## Homo sapiens CPA2 Carboxypeptidase A2

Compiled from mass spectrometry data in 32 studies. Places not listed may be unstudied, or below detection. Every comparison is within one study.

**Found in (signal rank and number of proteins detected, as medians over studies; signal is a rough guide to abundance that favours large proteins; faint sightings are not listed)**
* pancreas  #42 of 2600 (7 studies, 22 to 480)
* exocrine pancreas  #86 of 5800 (2 studies, 17 to 150)
* exocrine pancreas parenchyma  #59 of 2500 (1 study)
* pancreatic islets  #240 of 4700 (3 studies, 46 to 500)
* stool  #72 of 370 (1 study)
* feces  #110 of 610 (1 study)
* feces (microbial community with Homo sapiens)  #68 of 180 (3 studies, 29 to 120)
* municipal wastewater influent (microbial community with Homo sapiens)  #560 of 9000 (1 study)
* pancreatic tumor  #610 of 8200 (2 studies, 260 to 960)
* stool microbiome (microbial community with Homo sapiens)  #240 of 720 (1 study)
* pancreatic stroma  #500 of 2000 (1 study)
* amniotic fluid  #910 of 1700 (2 studies, 620 to 1200)
* liver metastasis  #2400 of 7000 (1 study)
* choroid plexus organoids  #3300 of 6300 (1 study)

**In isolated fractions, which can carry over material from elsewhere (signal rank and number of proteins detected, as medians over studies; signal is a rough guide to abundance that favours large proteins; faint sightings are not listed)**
* Caco-2 cells, culture medium  #390 of 2100 (2 studies, 310 to 460)
* amniotic fluid, extracellular vesicles  #690 of 3400 (1 study)

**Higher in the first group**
* interferon gamma (600 ng/ml, 48 h) vs DMSO vehicle control, in colorectal cancer patient-derived organoid cells expanded in culture: 4.6x (n=3)
* postoperative leakage vs no leakage, day 1 after surgery, in postoperative abdominal drain fluid from patients after pancreatic surgery: 5.8x (n=14)

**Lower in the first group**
* term vs second trimester gestation, in extracellular vesicles isolated from human amniotic fluid: 6.6x (n=6)
* neoplastic parenchyma vs histologically healthy acinar parenchyma, in microdissected parenchymal regions of pancreas from pancreatic ductal adenocarcinoma patients: 2.8x (n=9)
* acinar cell carcinoma vs normal, in formalin-fixed paraffin-embedded pancreas tissue from people: 5.2x (n=9)
* pancreatoblastoma vs normal, in formalin-fixed paraffin-embedded pancreas tissue from people: 9.4x (n=9)
* pancreatic ductal adenocarcinoma vs normal, in formalin-fixed paraffin-embedded pancreas tissue from people: 1800x (n=9)
* TBXT-inhibiting DARPin D4 vs control DARPin E3_5, both with non-targeting sgRNA, in human UM-Chor1 chordoma cells expressing Cas9: 5.6x (n=3)
* TBXT-inhibiting DARPin D4 vs control DARPin E3_5, both with IGFBP3 knockout, in human UM-Chor1 chordoma cells expressing Cas9: quantified only in IGFBP3 KO (n=3)

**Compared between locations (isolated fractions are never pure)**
* islets vs exocrine tissue, non-pregnant, in Homo sapiens: 9x lower (n=6)